# At3g15020, Malate dehydrogenase 2, mitochondrial, Arabidopsis thaliana

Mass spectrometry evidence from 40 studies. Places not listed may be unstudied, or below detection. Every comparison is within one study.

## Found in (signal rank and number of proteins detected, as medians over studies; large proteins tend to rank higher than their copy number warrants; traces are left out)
- seedling (Arabidopsis thaliana with Actinacidiphila cocklensis)	#160 of 2400 (1 study)
- seedling (Arabidopsis thaliana with Actinacidiphila bryophytorum)	#170 of 2400 (1 study)
- mature pollen	#510 of 3700 (1 study)
- root	#1000 of 5700 (6 studies, 440 to 2400)
- seedling	#900 of 4000 (15 studies, middle half 560 to 1600)
- seed	#1100 of 4600 (2 studies, 760 to 1500)
- whole plant	#1700 of 4600 (4 studies, 1300 to 2500)
- leaf	#1600 of 3000 (7 studies, 830 to 2600)
- cell suspension culture	#2200 of 4800 (1 study)
- shoot	#2400 of 5200 (4 studies, 1900 to 3900)
- leaf epidermis	#2100 of 3700 (1 study)
- leaf epidermis (Arabidopsis thaliana with Fusarium graminearum)	#2200 of 3600 (1 study)

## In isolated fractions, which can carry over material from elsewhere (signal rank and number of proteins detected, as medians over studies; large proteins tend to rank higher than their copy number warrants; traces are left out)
- hypocotyl, cytosol	#510 of 2900 (1 study)
- cell suspension culture, soluble fraction	#750 of 6000 (1 study)
- shoot, thylakoids	#710 of 2600 (1 study)

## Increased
- carbon starvation vs control with carbon, in atg7 knockout, in Arabidopsis thaliana plants: 1.6x (n=4)
- carbon starvation vs control with carbon, in atg8 nine-gene mutant, in Arabidopsis thaliana plants: 1.6x (n=4)

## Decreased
- 10 mM KNO3 vs 1 mM KNO3, in Col-0 wild type, in roots of 11-day-old Arabidopsis thaliana seedlings: 1.6x (n=4)
- 96 h white light vs 0 h (etiolated), in whole seedlings of Arabidopsis thaliana Col-0 grown 3 days in the dark: 1.5x (n=3)

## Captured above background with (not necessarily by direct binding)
- MTF BirA mitochondrial pull-down vs wild-type control pull-down, in streptavidin pull-downs of mitochondria from Arabidopsis thaliana root cell cultures: 4x (n=3)
- mRACE pull-down of MTF-labelled mitochondria vs wild-type negative control, root cultures, in mRACE affinity purifications from Arabidopsis thaliana root cultures: 7.3x (n=3)